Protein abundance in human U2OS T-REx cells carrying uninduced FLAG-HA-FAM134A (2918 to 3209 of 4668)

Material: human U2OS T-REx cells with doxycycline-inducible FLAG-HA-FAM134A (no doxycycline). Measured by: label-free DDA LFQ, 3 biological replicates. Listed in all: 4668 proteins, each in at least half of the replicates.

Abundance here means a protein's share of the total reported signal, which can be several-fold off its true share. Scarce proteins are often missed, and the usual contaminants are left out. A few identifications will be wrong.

• PRPF38A (Pre-mRNA-splicing factor 38A)  16 ppm
• CSTF2T (Cleavage stimulation factor subunit 2 tau variant)  16 ppm
• NME3 (Nucleoside diphosphate kinase 3)  16 ppm
• POLR2M (DNA-directed RNA polymerase II subunit GRINL1A, isoforms 4/5)  16 ppm
• SHTN1 (Shootin-1)  16 ppm
• SNAPIN (SNARE-associated protein Snapin)  16 ppm
• TGFB1 (Transforming growth factor beta-1 proprotein)  16 ppm
• SNX18 (Sorting nexin-18)  16 ppm
• BCAP29 (B-cell receptor-associated protein 29)  16 ppm
• EXOSC7 (Exosome complex component RRP42)  16 ppm
• GIPC2 (PDZ domain-containing protein GIPC2)  16 ppm
• DHX57 (Putative ATP-dependent RNA helicase DHX57)  16 ppm
• STX4 (Syntaxin-4)  16 ppm
• STK26 (Serine/threonine-protein kinase 26)  16 ppm
• MRPL23 (Large ribosomal subunit protein uL23m)  16 ppm
• LDB1 (LIM domain-binding protein 1)  16 ppm
• SIRPA/SIRPB1 (Tyrosine-protein phosphatase non-receptor type substrate 1)  16 ppm
• SPATA20 (Spermatogenesis-associated protein 20)  16 ppm
• TCF25 (Ribosome quality control complex subunit TCF25)  16 ppm
• TXNRD2 (Thioredoxin reductase 2, mitochondrial)  16 ppm
• CMC2 (COX assembly mitochondrial protein 2 homolog)  16 ppm
• LAMTOR4 (Ragulator complex protein LAMTOR4)  16 ppm
• NFKBIB (NF-kappa-B inhibitor beta)  16 ppm
• ATXN2 (Ataxin-2)  15 ppm
• AXL (Tyrosine-protein kinase receptor UFO)  15 ppm
• GTF3C1 (General transcription factor 3C polypeptide 1)  15 ppm
• AP2S1 (AP-2 complex subunit sigma)  15 ppm
• HTRA2 (Serine protease HTRA2, mitochondrial)  15 ppm
• CUTC (Copper homeostasis protein cutC homolog)  15 ppm
• NCDN (Neurochondrin)  15 ppm
• CHMP6 (Charged multivesicular body protein 6)  15 ppm
• TBPL1 (TATA box-binding protein-like 1)  15 ppm
• HIP1 (Huntingtin-interacting protein 1)  15 ppm
• VAC14 (Protein VAC14 homolog)  15 ppm
• EIF1B (Eukaryotic translation initiation factor 1b)  15 ppm
• SMG9 (Nonsense-mediated mRNA decay factor SMG9)  15 ppm
• DR1 (Protein Dr1)  15 ppm
• ASL (Argininosuccinate lyase)  15 ppm
• MIA3 (Transport and Golgi organization protein 1 homolog)  15 ppm
• CASP6 (Caspase-6)  15 ppm
• CMBL (Carboxymethylenebutenolidase homolog)  15 ppm
• COG7 (Conserved oligomeric Golgi complex subunit 7)  15 ppm
• STAT5B/STAT5A (Signal transducer and activator of transcription 5B)  15 ppm
• MAN2B1 (Lysosomal alpha-mannosidase)  15 ppm
• SURF4 (Surfeit locus protein 4)  15 ppm
• FAR1 (Fatty acyl-CoA reductase 1)  15 ppm
• CLPP (ATP-dependent Clp protease proteolytic subunit, mitochondrial)  15 ppm
• TAB2 (TGF-beta-activated kinase 1 and MAP3K7-binding protein 2)  15 ppm
• STX18 (Syntaxin-18)  15 ppm
• SH3PXD2B (SH3 and PX domain-containing protein 2B)  15 ppm
• NCOR1 (Nuclear receptor corepressor 1)  15 ppm
• MRPL33 (Large ribosomal subunit protein bL33m)  15 ppm
• PRKCD (Protein kinase C delta type)  15 ppm
• PNO1 (RNA-binding protein PNO1)  15 ppm
• PRKD1 (Serine/threonine-protein kinase D1)  15 ppm
• MYO9B (Unconventional myosin-IXb)  15 ppm
• PCM1 (Pericentriolar material 1 protein)  15 ppm
• MECR (Enoyl-[acyl-carrier-protein] reductase, mitochondrial)  15 ppm
• SORBS3 (Vinexin)  15 ppm
• PAK4 (Serine/threonine-protein kinase PAK 4)  15 ppm
• GSTT1 (Glutathione S-transferase theta-1)  15 ppm
• VCPIP1 (Deubiquitinating protein VCPIP1)  15 ppm
• CCNF (Cyclin-F)  15 ppm
• RHOB (Rho-related GTP-binding protein RhoB)  15 ppm
• STX16 (Syntaxin-16)  15 ppm
• METTL13 (eEF1A lysine and N-terminal methyltransferase)  15 ppm
• IKBKG (NF-kappa-B essential modulator)  15 ppm
• YY1/YY2 (Transcriptional repressor protein YY1)  15 ppm
• RNASEH2C (Ribonuclease H2 subunit C)  15 ppm
• CASP2 (Caspase-2)  15 ppm
• PRPF3 (U4/U6 small nuclear ribonucleoprotein Prp3)  15 ppm
• MMGT1 (ER membrane protein complex subunit 5)  15 ppm
• TELO2 (Telomere length regulation protein TEL2 homolog)  15 ppm
• ATXN3 (Ataxin-3)  15 ppm
• VAV2 (Guanine nucleotide exchange factor VAV2)  15 ppm
• SURF2 (Surfeit locus protein 2)  15 ppm
• NGLY1 (Peptide-N(4)-(N-acetyl-beta-glucosaminyl)asparagine amidase)  15 ppm
• MTDH (Protein LYRIC)  15 ppm
• MCCC1 (Methylcrotonoyl-CoA carboxylase subunit alpha, mitochondrial)  15 ppm
• POLD3 (DNA polymerase delta subunit 3)  15 ppm
• MRPS21 (Small ribosomal subunit protein bS21m)  15 ppm
• BOLA3 (BolA-like protein 3)  15 ppm
• RSRC2 (Arginine/serine-rich coiled-coil protein 2)  15 ppm
• CNOT3 (CCR4-NOT transcription complex subunit 3)  15 ppm
• ASAP1 (Arf-GAP with SH3 domain, ANK repeat and PH domain-containing protein 1)  15 ppm
• CENPM (Centromere protein M)  15 ppm
• RAP2B (Ras-related protein Rap-2b)  14 ppm
• ZC2HC1A (Zinc finger C2HC domain-containing protein 1A)  14 ppm
• KANK2 (KN motif and ankyrin repeat domain-containing protein 2)  14 ppm
• ALG1 (Chitobiosyldiphosphodolichol beta-mannosyltransferase)  14 ppm
• EMC8 (ER membrane protein complex subunit 8)  14 ppm
• COMMD7 (COMM domain-containing protein 7)  14 ppm
• ROMO1 (Reactive oxygen species modulator 1)  14 ppm
• CD81 (CD81 antigen)  14 ppm
• NARS2 (Asparaginyl-tRNA synthetase)  14 ppm
• NUP35 (Nucleoporin NUP35)  14 ppm
• RUFY1 (RUN and FYVE domain-containing protein 1)  14 ppm
• RAB8B (Ras-related protein Rab-8B)  14 ppm
• SLC35F6 (Solute carrier family 35 member F6)  14 ppm
• UQCC2 (Ubiquinol-cytochrome c reductase complex assembly factor 2)  14 ppm
• ADAM9 (Disintegrin and metalloproteinase domain-containing protein 9)  14 ppm
• NBN (Nibrin)  14 ppm
• TMED4 (Transmembrane emp24 domain-containing protein 4)  14 ppm
• PRRC2A (Protein PRRC2A)  14 ppm
• FUNDC2 (FUN14 domain-containing protein 2)  14 ppm
• SZRD1 (SUZ RNA-binding domain-containing)  14 ppm
• CNPY3 (Protein canopy homolog 3)  14 ppm
• STRN4 (Striatin-4)  14 ppm
• PPP2CB (Serine/threonine-protein phosphatase 2A catalytic subunit beta isoform)  14 ppm
• ADAM10 (Disintegrin and metalloproteinase domain-containing protein 10)  14 ppm
• NR2C2AP (Nuclear receptor 2C2-associated protein)  14 ppm
• EXOSC3 (Exosome complex component RRP40)  14 ppm
• DAG1 (Dystroglycan 1)  14 ppm
• DDRGK1 (DDRGK domain-containing protein 1)  14 ppm
• EBP (3-beta-hydroxysteroid-Delta(8),Delta(7)-isomerase)  14 ppm
• MRPS33 (Small ribosomal subunit protein mS33)  14 ppm
• RPS6KA3 (Ribosomal protein S6 kinase alpha-3)  14 ppm
• POLR2I (DNA-directed RNA polymerase II subunit RPB9)  14 ppm
• WDR45B (WD repeat domain phosphoinositide-interacting protein 3)  14 ppm
• CARMIL2 (Capping protein, Arp2/3 and myosin-I linker protein 2)  14 ppm
• UBL7 (Ubiquitin-like protein 7)  14 ppm
• GNPAT (Dihydroxyacetone phosphate acyltransferase)  14 ppm
• GTF2A2 (Transcription initiation factor IIA subunit 2)  14 ppm
• GSTM4/GSTM1 (Glutathione S-transferase Mu 4)  14 ppm
• GTPBP10 (GTP-binding protein 10)  14 ppm
• ARPIN (Arpin)  14 ppm
• AGO2 (Protein argonaute-2)  14 ppm
• KATNAL1 (Katanin p60 ATPase-containing subunit A-like 1)  14 ppm
• ERGIC2 (Endoplasmic reticulum-Golgi intermediate compartment protein 2)  14 ppm
• FSTL1 (Follistatin-related protein 1)  14 ppm
• INPPL1 (Phosphatidylinositol 3,4,5-trisphosphate 5-phosphatase 2)  14 ppm
• NIPSNAP3A (Protein NipSnap homolog 3A)  14 ppm
• IBA57 (Iron-sulfur cluster assembly factor IBA57, mitochondrial)  14 ppm
• PURA (Transcriptional activator protein Pur-alpha)  14 ppm
• ARL1 (ADP-ribosylation factor-like protein 1)  14 ppm
• DNAL1 (Dynein axonemal light chain 1)  14 ppm
• PRPF4 (U4/U6 small nuclear ribonucleoprotein Prp4)  14 ppm
• AURKA (Aurora kinase A)  14 ppm
• NHERF2 (Na(+)/H(+) exchange regulatory cofactor NHE-RF2)  14 ppm
• FKBP9 (Peptidyl-prolyl cis-trans isomerase FKBP9)  14 ppm
• PCYOX1L (Prenylcysteine oxidase 1-like)  14 ppm
• DBT (Lipoamide acyltransferase component of branched-chain alpha-keto acid dehydrogenase complex, mitochondrial)  14 ppm
• SUPT4H1 (Transcription elongation factor SPT4)  14 ppm
• SNX4 (Sorting nexin-4)  14 ppm
• DNAJB12 (DnaJ homolog subfamily B member 12)  14 ppm
• MGST1 (Microsomal glutathione S-transferase 1)  14 ppm
• INTS14 (Integrator complex subunit 14)  14 ppm
• TSC2 (Tuberin)  14 ppm, found in 2 of 3
• HIGD2A (HIG1 domain family member 2A, mitochondrial)  14 ppm
• INTS7 (Integrator complex subunit 7)  14 ppm
• ANKHD1 (Ankyrin repeat and KH domain-containing protein 1)  14 ppm
• MAP4K4 (Mitogen-activated protein kinase kinase kinase kinase 4)  14 ppm
• VPS53 (Vacuolar protein sorting-associated protein 53 homolog)  14 ppm
• L3HYPDH (Trans-3-hydroxy-L-proline dehydratase)  14 ppm
• ALDH5A1 (Succinate-semialdehyde dehydrogenase, mitochondrial)  14 ppm
• PPP1CC (Serine/threonine-protein phosphatase PP1-gamma catalytic subunit)  14 ppm
• NOP56 (Nucleolar protein 56)  14 ppm
• CHP1 (Calcineurin B homologous protein 1)  14 ppm
• ZFR (Zinc finger RNA-binding protein)  14 ppm
• CENPF (Centromere protein F)  14 ppm
• LLPH (Protein LLP homolog)  14 ppm
• WAC (WW domain-containing adapter protein with coiled-coil)  13 ppm
• TRAF6 (TNF receptor-associated factor 6)  13 ppm
• UBXN7 (UBX domain-containing protein 7)  13 ppm
• OTUD6B (Deubiquitinase OTUD6B)  13 ppm
• BCAR1 (Breast cancer anti-estrogen resistance protein 1)  13 ppm
• PRPF38B (Pre-mRNA-splicing factor 38B)  13 ppm
• CHMP4A (Charged multivesicular body protein 4A)  13 ppm
• MAGT1 (Dolichyl-diphosphooligosaccharide--protein glycosyltransferase subunit MAGT1)  13 ppm
• ZNF706 (Zinc finger protein 706)  13 ppm
• SLC2A3/SLC2A14 (Solute carrier family 2, facilitated glucose transporter member 3)  13 ppm
• HMGA1 (High mobility group protein HMG-I/HMG-Y)  13 ppm
• TOR1AIP2 (Torsin-1A-interacting protein 2)  13 ppm
• STEAP3 (Metalloreductase STEAP3)  13 ppm
• SCAMP1 (Secretory carrier-associated membrane protein 1)  13 ppm
• MYLK (Myosin light chain kinase, smooth muscle)  13 ppm
• DDX23 (Probable ATP-dependent RNA helicase DDX23)  13 ppm
• UCHL5 (Ubiquitin carboxyl-terminal hydrolase isozyme L5)  13 ppm
• EIF4EBP1 (Eukaryotic translation initiation factor 4E-binding protein 1)  13 ppm
• GUF1 (Translation factor GUF1, mitochondrial)  13 ppm
• WDR4 (tRNA (guanine-N(7)-)-methyltransferase non-catalytic subunit WDR4)  13 ppm
• RUFY2 (RUN and FYVE domain-containing protein 2)  13 ppm
• CYB5R1 (NADH-cytochrome b5 reductase 1)  13 ppm
• ARRB2 (Beta-arrestin-2)  13 ppm
• LSM8 (U6 snRNA-associated Sm-like protein LSm8)  13 ppm
• GSTM3 (Glutathione S-transferase Mu 3)  13 ppm
• CRIPT (Cysteine-rich PDZ-binding protein)  13 ppm
• RPL26L1 (Ribosomal protein uL24-like)  13 ppm
• SPATA31E1 (Spermatogenesis-associated protein 31E1)  13 ppm, found in 2 of 3
• DYNC2H1 (Cytoplasmic dynein 2 heavy chain 1)  13 ppm
• NCAPD3 (Condensin-2 complex subunit D3)  13 ppm
• CHMP2B (Charged multivesicular body protein 2b)  13 ppm
• GCSH (Glycine cleavage system H protein, mitochondrial)  13 ppm
• USP16 (Ubiquitin carboxyl-terminal hydrolase 16)  13 ppm
• CRELD2 (Protein disulfide isomerase CRELD2)  13 ppm
• FAM83D (Protein FAM83D)  13 ppm
• TEX264 (Testis-expressed protein 264)  13 ppm
• USP4 (Ubiquitin carboxyl-terminal hydrolase 4)  13 ppm
• GYS1 (Glycogen [starch] synthase, muscle)  13 ppm
• TEPSIN (AP-4 complex accessory subunit Tepsin)  13 ppm
• BORCS7 (BLOC-1-related complex subunit 7)  13 ppm
• RNASEH2B (Ribonuclease H2 subunit B)  13 ppm
• CAV1 (Caveolin-1)  13 ppm
• LTV1 (Protein LTV1 homolog)  13 ppm
• RRP9 (U3 small nucleolar RNA-interacting protein 2)  13 ppm
• PIR (Pirin)  13 ppm
• TGOLN2 (Trans-Golgi network integral membrane protein 2)  13 ppm
• RPP30 (Ribonuclease P protein subunit p30)  13 ppm
• MRPL58 (Large ribosomal subunit protein mL62)  13 ppm
• NT5C3A (Cytosolic 5'-nucleotidase 3A)  13 ppm
• UBXN6 (UBX domain-containing protein 6)  13 ppm
• C1orf198 (Uncharacterized protein C1orf198)  13 ppm
• ARAP1 (Arf-GAP with Rho-GAP domain, ANK repeat and PH domain-containing protein 1)  13 ppm
• TRAPPC11 (Trafficking protein particle complex subunit 11)  13 ppm
• ZCCHC8 (Zinc finger CCHC domain-containing protein 8)  13 ppm
• DMD (Dystrophin)  13 ppm
• ZC3H14 (Zinc finger CCCH domain-containing protein 14)  13 ppm
• CLCC1 (Chloride channel CLIC-like protein 1)  13 ppm
• MRPS14 (Small ribosomal subunit protein uS14m)  13 ppm
• HNRNPH3 (Heterogeneous nuclear ribonucleoprotein H3)  13 ppm
• GADD45GIP1 (Large ribosomal subunit protein mL64)  13 ppm
• IREB2 (Iron-responsive element-binding protein 2)  13 ppm
• SKIC2 (Superkiller complex protein 2)  13 ppm
• USP28 (Ubiquitin carboxyl-terminal hydrolase 28)  13 ppm
• MT1E (Metallothionein-1E)  13 ppm
• BDH2 (Dehydrogenase/reductase SDR family member 6)  13 ppm
• MRPL55 (Large ribosomal subunit protein mL55)  13 ppm
• ALAD (Delta-aminolevulinic acid dehydratase)  13 ppm
• DHX40 (Probable ATP-dependent RNA helicase DHX40)  13 ppm
• CDC34 (Ubiquitin-conjugating enzyme E2 R1)  13 ppm
• TOE1 (Target of EGR1 protein 1)  13 ppm
• ORC4 (Origin recognition complex subunit 4)  13 ppm
• UBE2G1 (Ubiquitin-conjugating enzyme E2 G1)  13 ppm
• CASP3 (Caspase-3)  13 ppm
• METTL26 (Methyltransferase-like 26)  13 ppm
• AKAP8L (A-kinase anchor protein 8-like)  13 ppm
• CNOT10 (CCR4-NOT transcription complex subunit 10)  13 ppm
• RXRA/RXRG (Retinoic acid receptor RXR-alpha)  13 ppm
• MBOAT7 (Membrane-bound acylglycerophosphatidylinositol O-acyltransferase MBOAT7)  13 ppm
• ELP4 (Elongator complex protein 4)  13 ppm
• DNAJC17 (DnaJ homolog subfamily C member 17)  13 ppm
• CUL1 (Cullin-1)  13 ppm
• CSNK1D (Casein kinase I isoform delta)  12 ppm
• RAMAC (RNA guanine-N7 methyltransferase activating subunit)  12 ppm
• TAX1BP1 (Tax1-binding protein 1)  12 ppm, found in 2 of 3
• CHMP2A (Charged multivesicular body protein 2a)  12 ppm
• CCNA2 (Cyclin-A2)  12 ppm
• RRAGA/RRAGB (Ras-related GTP-binding protein A)  12 ppm
• VPS33B (Vacuolar protein sorting-associated protein 33B)  12 ppm
• SNF8 (Vacuolar-sorting protein SNF8)  12 ppm
• JMJD1C (Probable JmjC domain-containing histone demethylation protein 2C)  12 ppm
• ATAD1 (Outer mitochondrial transmembrane helix translocase)  12 ppm
• DNPH1 (5-hydroxymethyl-dUMP N-hydrolase)  12 ppm
• METTL14 (N(6)-adenosine-methyltransferase non-catalytic subunit METTL14)  12 ppm
• NPTN (Neuroplastin)  12 ppm
• RBIS (Ribosomal biogenesis factor)  12 ppm
• MTA3/MTA1 (Metastasis-associated protein MTA3)  12 ppm
• OSTC (Oligosaccharyltransferase complex subunit OSTC)  12 ppm
• MAN2A1 (Alpha-mannosidase 2)  12 ppm
• CETN2 (Centrin-2)  12 ppm
• NAF1 (H/ACA ribonucleoprotein complex non-core subunit NAF1)  12 ppm
• YIF1B (Protein YIF1B)  12 ppm
• TGFB2 (Transforming growth factor beta-2 proprotein)  12 ppm
• PLEKHS1 (Pleckstrin homology domain-containing family S member 1)  12 ppm
• PROCR (Endothelial protein C receptor)  12 ppm
• ABAT (4-aminobutyrate aminotransferase, mitochondrial)  12 ppm
• TBCC (Tubulin-specific chaperone C)  12 ppm
• IFT74 (Intraflagellar transport protein 74 homolog)  12 ppm
• CHLSN (Protein cholesin)  12 ppm
• IFT27 (Intraflagellar transport protein 27 homolog)  12 ppm
• COA3 (Cytochrome c oxidase assembly factor 3 homolog, mitochondrial)  12 ppm
• MYO18A (Unconventional myosin-XVIIIa)  12 ppm
• CHMP1B (Charged multivesicular body protein 1b)  12 ppm
• DCAF7 (DDB1- and CUL4-associated factor 7)  12 ppm
• PIGK (GPI-anchor transamidase)  12 ppm
• CDK12 (Cyclin-dependent kinase 12)  12 ppm
• POLDIP3 (Polymerase delta-interacting protein 3)  12 ppm
• POLR3A (DNA-directed RNA polymerase III subunit RPC1)  12 ppm
• PARP2 (Poly [ADP-ribose] polymerase 2)  12 ppm
• NANP (N-acylneuraminate-9-phosphatase)  12 ppm
• ASCC1 (Activating signal cointegrator 1 complex subunit 1)  12 ppm
• UBR7 (Putative E3 ubiquitin-protein ligase UBR7)  12 ppm
• SH3BP1 (SH3 domain-binding protein 1)  12 ppm
• WASHC4 (WASH complex subunit 4)  12 ppm
• HLA-C (HLA class I histocompatibility antigen, C alpha chain)  12 ppm
• SPRYD7 (SPRY domain-containing protein 7)  12 ppm
• FAM107B (Protein FAM107B)  12 ppm
• SCYL2 (SCY1-like protein 2)  12 ppm
• DGUOK (Deoxyguanosine kinase, mitochondrial)  12 ppm
• NAA35 (N-alpha-acetyltransferase 35, NatC auxiliary subunit)  12 ppm
• TSEN15 (tRNA-splicing endonuclease subunit Sen15)  12 ppm
• COG4 (Conserved oligomeric Golgi complex subunit 4)  12 ppm